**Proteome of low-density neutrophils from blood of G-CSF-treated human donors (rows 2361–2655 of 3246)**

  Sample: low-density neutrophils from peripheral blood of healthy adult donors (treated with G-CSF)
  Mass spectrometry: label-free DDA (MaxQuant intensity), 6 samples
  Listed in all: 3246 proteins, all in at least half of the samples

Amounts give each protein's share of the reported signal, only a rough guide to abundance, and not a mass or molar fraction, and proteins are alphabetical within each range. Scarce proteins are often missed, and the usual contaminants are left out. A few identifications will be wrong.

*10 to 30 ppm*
Gene	Description
ABCB10	ATP-binding cassette sub-family B member 10, mitochondrial
ABHD5	1-acylglycerol-3-phosphate O-acyltransferase ABHD5
ABL1/ABL2	Tyrosine-protein kinase ABL1
ABR	Active breakpoint cluster region-related protein
ABRAXAS2	BRISC complex subunit Abraxas 2
ACADS	Short-chain specific acyl-CoA dehydrogenase, mitochondrial
ACOT8	Acyl-coenzyme A thioesterase 8
ACTR1B	Beta-centractin
AFG3L2	Mitochondrial inner membrane m-AAA protease component AFG3L2
AGAP2	Arf-GAP with GTPase, ANK repeat and PH domain-containing protein 2
AHNAK	Neuroblast differentiation-associated protein AHNAK
ALG1	Chitobiosyldiphosphodolichol beta-mannosyltransferase
AP5B1	AP-5 complex subunit beta-1
APCS	Serum amyloid P-component
APOD	Apolipoprotein D
ASCC2	Activating signal cointegrator 1 complex subunit 2
ASH2L	Set1/Ash2 histone methyltransferase complex subunit ASH2
ASPSCR1	Tether containing UBX domain for GLUT4
ATAD2	ATPase family AAA domain-containing protein 2
ATP6V1F	V-type proton ATPase subunit F
ATXN2L	Ataxin-2-like protein
ATXN3	Ataxin-3
BAG4	BAG family molecular chaperone regulator 4
BICD2	Protein bicaudal D homolog 2
BIRC6	Dual E2 ubiquitin-conjugating enzyme/E3 ubiquitin-protein ligase BIRC6
BLM	RecQ-like DNA helicase BLM
BRWD1/PHIP	Bromodomain and WD repeat-containing protein 1
BTAF1	TATA-binding protein-associated factor 172
CASP2	Caspase-2
CASP4	Caspase-4
CCDC51	Mitochondrial potassium channel
CCDC93	Coiled-coil domain-containing protein 93
CD300LF	CMRF35-like molecule 1
CDC73	Parafibromin
CDK9	Cyclin-dependent kinase 9
CELF1	CUGBP Elav-like family member 1
CES1	Liver carboxylesterase 1
CHP1	Calcineurin B homologous protein 1
CIAO2A	Cytosolic iron-sulfur assembly component 2A
CLIC4	Chloride intracellular channel protein 4
CLIP1	CAP-Gly domain-containing linker protein 1
CLPP	ATP-dependent Clp protease proteolytic subunit, mitochondrial
CLPTM1L	Lipid scramblase CLPTM1L
CMTM6	CKLF-like MARVEL transmembrane domain-containing protein 6
CNOT7	CCR4-NOT transcription complex subunit 7
COMMD1	COMM domain-containing protein 1
COMMD3	COMM domain-containing protein 3
COPS8	COP9 signalosome complex subunit 8
CRISP3	Cysteine-rich secretory protein 3
CTBS	Di-N-acetylchitobiase
CTDP1	RNA polymerase II subunit A C-terminal domain phosphatase
DBR1	Lariat debranching enzyme
DDX24	ATP-dependent RNA helicase DDX24
DENND3	DENN domain-containing protein 3
DERL1	Derlin-1
DGKA	Diacylglycerol kinase alpha
DHRS9	Dehydrogenase/reductase SDR family member 9
DHX16	Pre-mRNA-splicing factor ATP-dependent RNA helicase DHX16
DHX29	ATP-dependent RNA helicase DHX29
DIDO1	Death-inducer obliterator 1
DOCK5	Dedicator of cytokinesis protein 5
DOK1	Docking protein 1
DPF2	Zinc finger protein ubi-d4
DUSP3	Dual specificity protein phosphatase 3
DYNLT1	Dynein light chain Tctex-type 1
EEF1E1	Eukaryotic translation elongation factor 1 epsilon-1
EFL1	Elongation factor-like GTPase 1
EIF3J	Eukaryotic translation initiation factor 3 subunit J
ELMO2	Engulfment and cell motility protein 2
EMB	Embigin
ENTPD7	Ectonucleoside triphosphate diphosphohydrolase 7
EP300	Histone acetyltransferase p300
EXOC6	Exocyst complex component 6
EXOSC6	Exosome complex component MTR3
FAF1	FAS-associated factor 1
FBXO9	F-box only protein 9
FHIP2A	FHF complex subunit HOOK interacting protein 2A
FHL3	Four and a half LIM domains protein 3
FIP1L1	Pre-mRNA 3'-end-processing factor FIP1
FIS1	Mitochondrial fission 1 protein
FTSJ3	pre-rRNA 2'-O-ribose RNA methyltransferase FTSJ3
GATD3	Glutamine amidotransferase-like class 1 domain-containing protein 3, mitochondrial
GCLC	Glutamate--cysteine ligase catalytic subunit
GGA3	ADP-ribosylation factor-binding protein GGA3
GPCPD1	Glycerophosphocholine phosphodiesterase GPCPD1
GPSM3	G-protein-signaling modulator 3
GPX4	Phospholipid hydroperoxide glutathione peroxidase GPX4
GPX7	Glutathione peroxidase 7
GRAMD1A	Protein Aster-A
GTF2F1	General transcription factor IIF subunit 1
GUK1	Guanylate kinase
HACD3	Very-long-chain (3R)-3-hydroxyacyl-CoA dehydratase 3
HBA1	Hemoglobin subunit alpha
HCCS	Holocytochrome c-type synthase
HDAC6	Protein deacetylase HDAC6
HEATR1	HEAT repeat-containing protein 1
HERC4	Probable E3 ubiquitin-protein ligase HERC4
HIBCH	3-hydroxyisobutyryl-CoA hydrolase, mitochondrial
HIDE1	Protein HIDE1
HPCAL1/HPCA	Hippocalcin-like protein 1
HPF1	Histone PARylation factor 1
HS1BP3	HCLS1-binding protein 3
HSPBP1	Hsp70-binding protein 1
IDH3G	Isocitrate dehydrogenase [NAD] subunit gamma, mitochondrial
IK	Protein Red
INTS2	Integrator complex subunit 2
INTS4	Integrator complex subunit 4
INTS6	Integrator complex subunit 6
ISCU	Iron-sulfur cluster assembly enzyme ISCU
ITPRIP	Inositol 1,4,5-trisphosphate receptor-interacting protein
IVD	Isovaleryl-CoA dehydrogenase, mitochondrial
JAK3	Tyrosine-protein kinase JAK3
KCTD12	BTB/POZ domain-containing protein KCTD12
KDM2A	Lysine-specific demethylase 2A
KIF11	Kinesin-like protein KIF11
LACTB2	Endoribonuclease LACTB2
LAPTM5	Lysosomal-associated transmembrane protein 5
LEMD2	LEM domain-containing protein 2
LIMD2	LIM domain-containing protein 2
LPCAT1	Lysophosphatidylcholine acyltransferase 1
LRRC41	Leucine-rich repeat-containing protein 41
LRRFIP2	Leucine-rich repeat flightless-interacting protein 2
LSM1	U6 snRNA-associated Sm-like protein LSm1
LST1	Leukocyte-specific transcript 1 protein
MAEA	E3 ubiquitin-protein transferase MAEA
MAP3K2/MAP3K3	Mitogen-activated protein kinase kinase kinase 2
MAPKAPK2	MAP kinase-activated protein kinase 2
MAPRE2	Microtubule-associated protein RP/EB family member 2
MBD3	Methyl-CpG-binding domain protein 3
MCCC2	Methylcrotonoyl-CoA carboxylase beta chain, mitochondrial
MEGF9	Multiple epidermal growth factor-like domains protein 9
MMS19	MMS19 nucleotide excision repair protein homolog
MPC2	Mitochondrial pyruvate carrier 2
MRPL28	Large ribosomal subunit protein bL28m
MRPL46	Large ribosomal subunit protein mL46
MRPL49	Large ribosomal subunit protein mL49
MRPS18B	Small ribosomal subunit protein mS40
MRPS22	Small ribosomal subunit protein mS22
MRPS23	Small ribosomal subunit protein mS23
MRPS27	Small ribosomal subunit protein mS27
MTMR14	Phosphatidylinositol-3,5-bisphosphate 3-phosphatase MTMR14
MTMR3	Phosphatidylinositol-3,5-bisphosphate 3-phosphatase MTMR3
MTOR	Serine/threonine-protein kinase mTOR
MVD	Diphosphomevalonate decarboxylase
NAA50	N-alpha-acetyltransferase 50
NAT1	Arylamine N-acetyltransferase 1
NAXE	NAD(P)H-hydrate epimerase
NBAS	NBAS subunit of NRZ tethering complex
NDUFA11	NADH dehydrogenase [ubiquinone] 1 alpha subcomplex subunit 11
NDUFB1	NADH dehydrogenase [ubiquinone] 1 beta subcomplex subunit 1
NEK7	Serine/threonine-protein kinase Nek7
NELFB	Negative elongation factor B
NLRX1	NLR family member X1
NPM3	Nucleoplasmin-3
NRBF2	Nuclear receptor-binding factor 2
NSDHL	Sterol-4-alpha-carboxylate 3-dehydrogenase, decarboxylating
NT5DC1	5'-nucleotidase domain-containing protein 1
NTMT1	N-terminal Xaa-Pro-Lys N-methyltransferase 1
NUBP1	Cytosolic Fe-S cluster assembly factor NUBP1
NUDCD1	NudC domain-containing protein 1
NUDT3	Diphosphoinositol polyphosphate phosphohydrolase 1
NUP188	Nucleoporin NUP188
OGA	Protein O-GlcNAcase
OTULIN	Ubiquitin thioesterase otulin
P2RY13	P2Y purinoceptor 13
P3H1	Prolyl 3-hydroxylase 1
P4HA1	Prolyl 4-hydroxylase subunit alpha-1
PACS1	Phosphofurin acidic cluster sorting protein 1
PARN	Poly(A)-specific ribonuclease PARN
PCIF1	mRNA (2'-O-methyladenosine-N(6)-)-methyltransferase
PDIA5	Protein disulfide-isomerase A5
PDK3	[Pyruvate dehydrogenase (acetyl-transferring)] kinase isozyme 3, mitochondrial
PDLIM5	PDZ and LIM domain protein 5
PDLIM7	PDZ and LIM domain protein 7
PEX19/DCAF8	Peroxisomal biogenesis factor 19
PHF6	PHD finger protein 6
PHKB	Phosphorylase b kinase regulatory subunit beta
PHKG2	Phosphorylase b kinase gamma catalytic chain, liver/testis isoform
PIGK	GPI-anchor transamidase
PIGU	GPI-anchor transamidase component PIGU
PITPNA	Phosphatidylinositol transfer protein alpha isoform
PLA2G4A	Cytosolic phospholipase A2
PLEKHF2	Pleckstrin homology domain-containing family F member 2
PLS1	Plastin-1
PLS3	Plastin-3
PLXNC1	Plexin-C1
POLA1	DNA polymerase alpha catalytic subunit
PPIL3	Peptidyl-prolyl cis-trans isomerase-like 3
PPP2R5D	Serine/threonine-protein phosphatase 2A 56 kDa regulatory subunit delta isoform
PPP3R1	Calcineurin subunit B type 1
PPP4R3B	Serine/threonine-protein phosphatase 4 regulatory subunit 3B
PREX2	Phosphatidylinositol 3,4,5-trisphosphate-dependent Rac exchanger 2 protein
PRPF3	U4/U6 small nuclear ribonucleoprotein Prp3
PRPS1	Ribose-phosphate pyrophosphokinase 1
PSMB9	Proteasome subunit beta type-9
PTPRE	Receptor-type tyrosine-protein phosphatase epsilon
PTRH2	Peptidyl-tRNA hydrolase 2, mitochondrial
RAB3GAP2	Rab3 GTPase-activating protein non-catalytic subunit
RAB5A	Ras-related protein Rab-5A
RABGGTA	Geranylgeranyl transferase type-2 subunit alpha
RABIF	Guanine nucleotide exchange factor MSS4
RAC3	Ras-related C3 botulinum toxin substrate 3
RALA	Ras-related protein Ral-A
RALGAPA2	Ral GTPase-activating protein subunit alpha-2
RANBP9	Ran-binding protein 9
RAP1GAP2	Rap1 GTPase-activating protein 2
RASGRP4	RAS guanyl-releasing protein 4
RCN1	Reticulocalbin-1
RENBP	N-acylglucosamine 2-epimerase
RFC1	Replication factor C subunit 1
RGS19	Regulator of G-protein signaling 19
RMND5A	E3 ubiquitin-protein transferase RMND5A
RNASEL	2-5A-dependent ribonuclease
RPAP3	RNA polymerase II-associated protein 3
RRP1B	Ribosomal RNA processing protein 1 homolog B
RSRC2	Arginine/serine-rich coiled-coil protein 2
RTF1	RNA polymerase-associated protein RTF1 homolog
SBNO1	Protein strawberry notch homolog 1
SEC24A	Protein transport protein Sec24A
SEC24B	Protein transport protein Sec24B
SEH1L	Nucleoporin SEH1
SELENOH	Selenoprotein H
SEMA4A	Semaphorin-4A
SH3GLB2	Endophilin-B2
SHC1	SHC-transforming protein 1
SHOC2	Leucine-rich repeat protein SHOC-2
SLC27A2	Long-chain fatty acid transport protein 2
SLC2A5	Solute carrier family 2, facilitated glucose transporter member 5
SLC44A2	Choline transporter-like protein 2
SMAP	Small acidic protein
SMARCC1	SWI/SNF complex subunit SMARCC1
SMS	Spermine synthase
SNF8	Vacuolar-sorting protein SNF8
SNTB1	Beta-1-syntrophin
SNX17	Sorting nexin-17
SPTLC1	Serine palmitoyltransferase 1
STAT2	Signal transducer and activator of transcription 2
STAT6	Signal transducer and activator of transcription 6
STAU2	Double-stranded RNA-binding protein Staufen homolog 2
STX11	Syntaxin-11
SULT1B1	Sulfotransferase 1B1
SYNGR1	Synaptogyrin-1
TACC3	Transforming acidic coiled-coil-containing protein 3
TAP1	Antigen peptide transporter 1
TBC1D10C	Carabin
TBCE	Tubulin-specific chaperone E
TBL3	Transducin beta-like protein 3
TCOF1	Treacle protein
TERF2IP	Telomeric repeat-binding factor 2-interacting protein 1
TEX264	Testis-expressed protein 264
TGFBRAP1	Transforming growth factor-beta receptor-associated protein 1
TIA1	Cytotoxic granule associated RNA binding protein TIA1
TIMM8A	Mitochondrial import inner membrane translocase subunit Tim8 A
TIMP2	Metalloproteinase inhibitor 2
TMEM50B	Transmembrane protein 50B
TMT1B	Thiol S-methyltransferase TMT1B
TOR2A	Torsin-2A
TP53I3	Quinone oxidoreductase PIG3
TPRKB	EKC/KEOPS complex subunit TPRKB
TRAPPC6B	Trafficking protein particle complex subunit 6B
TRIM16	Tripartite motif-containing protein 16
TRIP13	Pachytene checkpoint protein 2 homolog
TRMT2A	tRNA (uracil-5-)-methyltransferase homolog A
TRNT1	CCA tRNA nucleotidyltransferase 1, mitochondrial
TSFM	Elongation factor Ts, mitochondrial
TSR1	Pre-rRNA-processing protein TSR1 homolog
TSTD1	Thiosulfate:glutathione sulfurtransferase
TTC38	Tetratricopeptide repeat protein 38
UBA7	Ubiquitin-like modifier-activating enzyme 7
UBAP1	Ubiquitin-associated protein 1
UBE2D1/UBE2D4	Ubiquitin-conjugating enzyme E2 D1
UBE3A	Ubiquitin-protein ligase E3A
UBE3C	Ubiquitin-protein ligase E3C
UBE4A	Ubiquitin conjugation factor E4 A
UBQLN2	Ubiquilin-2
USP3	Ubiquitin carboxyl-terminal hydrolase 3
VIPAS39	Spermatogenesis-defective protein 39 homolog
VPS25	Vacuolar protein-sorting-associated protein 25
VPS36	Vacuolar protein-sorting-associated protein 36
VPS51	Vacuolar protein sorting-associated protein 51 homolog
VPS52	Vacuolar protein sorting-associated protein 52 homolog
WASH3P/WASH2P/WASHC1	Putative WAS protein family homolog 3
WDHD1	WD repeat and HMG-box DNA-binding protein 1
WDR12	Ribosome biogenesis protein WDR12
WDR77	Methylosome protein WDR77
WNK1	Serine/threonine-protein kinase WNK1
WTAP	Pre-mRNA-splicing regulator WTAP
XAB2	Pre-mRNA-splicing factor SYF1
YTHDF2/YTHDF3	YTH domain-containing family protein 2
ZBTB7B	Zinc finger and BTB domain-containing protein 7B
ZCCHC8	Zinc finger CCHC domain-containing protein 8
ZNF638	Zinc finger protein 638
ZNFX1	NFX1-type zinc finger-containing protein 1
ZPR1	Zinc finger protein ZPR1
ZZEF1	Zinc finger ZZ-type and EF-hand domain-containing protein 1